F5 Coagulation factor V, Mus musculus

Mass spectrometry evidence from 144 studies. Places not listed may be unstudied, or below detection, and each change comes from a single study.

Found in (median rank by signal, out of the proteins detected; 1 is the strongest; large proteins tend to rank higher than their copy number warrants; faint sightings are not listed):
synovial fluid — #87 of 2000 (1 study)
blood myeloid cells — #420 of 6000 (1 study)
blood serum — #150 of 430 (6 studies, 34 to 180)
cardiomyocytes — #530 of 5500 (1 study)
blood plasma — #160 of 470 (16 studies, middle half 130 to 190)
cerebral microvessels — #350 of 2300 (1 study)
ascites — #320 of 1500 (2 studies, 310 to 320)
cerebrospinal fluid — #310 of 1100 (7 studies, 110 to 460)
lineage-negative bone marrow cells — #680 of 4000 (1 study)
bone marrow neutrophils — #720 of 4000 (3 studies, 460 to 920)
tear fluid — #440 of 1300 (2 studies, 310 to 580)
cortical thymic epithelial cells — #780 of 2900 (1 study)
hematopoietic stem cells — #1200 of 5100 (2 studies, 880 to 1500)
ear dermis — #760 of 2000 (1 study)
peritoneal exudate cells — #1200 of 4700 (1 study)
back skin dermis — #790 of 1900 (1 study)
fetal liver HSPCs — #1100 of 3800 (1 study)
hepatocytes — #1600 of 7100 (2 studies, 1300 to 1900)
calvaria — #1400 of 4600 (1 study)
bone marrow — #1600 of 6200 (3 studies, 1500 to 2500)
spleen — #1800 of 6600 (9 studies, middle half 1700 to 3300)
lung neutrophils — #1600 of 4000 (2 studies, 770 to 2500)
peritoneal macrophages — #2200 of 6800 (1 study)
bone marrow inflammatory monocytes — #2200 of 6700 (1 study)
peritoneal mast cells — #1900 of 4700 (1 study)
pancreatic islets — #2100 of 5900 (3 studies, 1100 to 4100)
cortical GFP-negative cells — #1900 of 4700 (1 study)
femur — #2400 of 6200 (1 study)
cecal submucosal edema — #1400 of 2100 (1 study)
forearm bone — #2400 of 6400 (1 study)
blood basophils — #1900 of 3700 (1 study)
pelvis — #2500 of 6100 (1 study)
heart left ventricle — #2300 of 5100 (1 study)
saliva — #1700 of 2700 (1 study)
muscle satellite cells — #1900 of 2700 (1 study)
right atrium — #2700 of 5500 (1 study)
liver — #2800 of 5700 (47 studies, middle half 2200 to 3300)
heart — #2500 of 4500 (5 studies, 1700 to 3700)
lung — #3200 of 7000 (7 studies, 960 to 4800)
thoracic aorta — #3400 of 7900 (1 study)
left ventricle — #3100 of 4900 (1 study)
CD4+ T cells — #3900 of 7500 (2 studies, 2800 to 5100)
kidney — #4300 of 8200 (2 studies, 3900 to 4600)
left atrium — #3600 of 5500 (1 study)
brain — #4700 of 8200 (2 studies, 3600 to 5800)
brain endothelial cells — #4600 of 7200 (1 study)
glomeruli — #5400 of 9700 (1 study)

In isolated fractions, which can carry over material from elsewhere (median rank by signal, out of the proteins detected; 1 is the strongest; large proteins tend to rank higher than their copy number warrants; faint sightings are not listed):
blood plasma, extracellular vesicles — #61 of 1500 (3 studies, 27 to 63)
blood serum, depleted of abundant proteins — #86 of 760 (4 studies, 14 to 150)
blood serum, glycoprotein enrichment — #86 of 600 (1 study)
blood serum, chylomicrons — #66 of 320 (1 study)
cerebrospinal fluid, depleted of abundant proteins — #60 of 220 (1 study)
blood serum, VLDL — #190 of 960 (1 study)
lung, extracellular vesicles — #540 of 2600 (1 study)
bone marrow neutrophils, neutrophil extracellular traps (Mus musculus with SFTS virus) — #1000 of 4200 (1 study)

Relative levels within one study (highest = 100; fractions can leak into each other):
liver 100, kidney 31, brain 21
lung 100
liver 100, kidney 55, brain 34
bone marrow 100, spleen 76, lung 40, liver 35, down to large intestine 7

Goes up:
B cells purified from lymph nodes of adult C57BL/6 mice; anti-CD40 (40 h) vs naive: 2.2-fold (n=3)
B cells purified from lymph nodes of adult C57BL/6 mice; anti-CD40 + IL-4 (40 h) vs naive: 5.4-fold (n=3)
interscapular brown adipose tissue of mice; high-fat diet vs normal chow diet: 1.4-fold (n=4)
primary CD4+ T cells from mice transduced with an empty vector; CD3/CD28 activation for 24 h vs non-stimulated, empty vector: 1.9-fold (n=4)
primary CD4+ T cells from mice transduced with an empty vector; CD3/CD28 activation for 48 h vs non-stimulated, empty vector: 1.7-fold (n=4)
EpCAM+ colonic epithelial cells sorted from distal colon of C57BL/6 mice; CRM12 C. rodentium-attached cells (6 dpi) vs uninfected: 1.3-fold (n=3)
kidney of C57BL/6J mice; 4 weeks vs 1 week of age: 2.7-fold (n=10)
mitochondria isolated from liver of adult C3H/HeJ mice; DEN-induced tumor vs saline-treated liver: 3.1-fold (n=8)
mitochondria isolated from liver of adult C3H/HeJ mice; DEN-induced tumor vs nontumor tissue of DEN-treated mice: 2.9-fold (n=9)
liver of mice; CDAHFD vs regular chow: 1.5-fold (n=6)
liver of male C57BL/6 mice; CCl4 vs olive oil control: 1.4-fold (n=3)
pancreas of mice; cerulein-induced acute pancreatitis vs sham: 2-fold (n=6)
primary hepatocytes isolated from liver of adult male C57BL/6NTac mice and 2D-cultured vs liver of adult male C57BL/6NTac mice; 24 h 2D culture of primary hepatocytes vs whole liver: 2.7-fold (n=8)
spleen of C57BL/6J mice; 4 weeks vs 1 week of age: 1.5-fold (n=10)
tear fluid of C57BL/6 mice; aged vs young, in males: 2.2-fold (n=11)

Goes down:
B cells purified from lymph nodes of adult C57BL/6 mice; anti-IgM (40 h) vs naive: 2.1-fold (n=3)
B cells purified from lymph nodes of adult C57BL/6 mice; anti-IgM + anti-CD40 (40 h) vs naive: 2-fold (n=3)
B cells purified from lymph nodes of adult C57BL/6 mice; anti-IgM + anti-CD40 + IL-4 (40 h) vs naive: 3.1-fold (n=3)
serum of adult male DBA/2 mice; malaria-associated ARDS at 7 days post-infection vs uninfected control: 2.1-fold (n=4)
flow-sorted bone marrow neutrophils of adult mice; Candida albicans infection (5 days) vs PBS injection: 2-fold (n=3)
cerebrospinal fluid of mice; 18 months vs 3 months of age, A30P transgenic: 1.5-fold (n=6)
heart tissue of mice; heterozygous Chchd10 mutant knock-in vs wild type: 1.4-fold (n=4)
hearts of mice; Rbm20-R636Q homozygous (DCM) vs wild type, both given PBS: 1.6-fold (n=4)
extracellular vesicles from J774 mouse macrophage cultures; Coxiella burnetii infection vs uninfected: 1.6-fold
liver of male C57BL/6 mice; NPLC0393 vs no NPLC0393, both with CCl4: 1.4-fold (n=3)
liver of C57BL/6J mice; 4 weeks vs 1 week of age: 1.8-fold (n=10)
lung tissue of mice; bleomycin-induced fibrosis at day 28 vs healthy day 0: 1.9-fold (n=4)

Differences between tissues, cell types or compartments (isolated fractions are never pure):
Mus musculus; kidney vs brain: 1.6-fold higher (n=2)
Mus musculus; liver vs brain: 4.9-fold higher (n=2)
Mus musculus; liver vs brain: 2.9-fold higher (n=2)
Mus musculus; lung vs kidney: quantified only in lung (n=3)
Mus musculus nuclear extract; lung vs liver, ZT7: 4.5-fold higher (n=3)
Mus musculus nuclear extract; lung vs liver, ZT10: 5.2-fold higher (n=3)
heart tissue of mice; right atrium vs right ventricle: 3.3-fold higher (n=3)

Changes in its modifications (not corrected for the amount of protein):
S1130 O-GalNAc glycosylation (O88783): submandibular gland of six-month-old male mice; Galnt3 knockout vs wild type: 2.2-fold lower (n=2)
T1111 O-GalNAc glycosylation (O88783): submandibular gland of six-month-old male mice; Galnt3 knockout vs wild type: 2.3-fold lower (n=2)
T1192 O-GalNAc glycosylation (O88783): submandibular gland of six-month-old male mice; Galnt3 knockout vs wild type: 2.1-fold lower (n=2)
T1350 O-GalNAc glycosylation (O88783): submandibular gland of six-month-old male mice; Galnt3 knockout vs wild type: 1.9-fold lower (n=2)
T1369 O-GalNAc glycosylation (O88783): submandibular gland of six-month-old male mice; Galnt3 knockout vs wild type: 2.6-fold lower (n=2)
T1378 O-GalNAc glycosylation (O88783): submandibular gland of six-month-old male mice; Galnt3 knockout vs wild type: 1.9-fold lower (n=2)
T1396 O-GalNAc glycosylation (O88783): submandibular gland of six-month-old male mice; Galnt3 knockout vs wild type: 2.6-fold lower (n=2)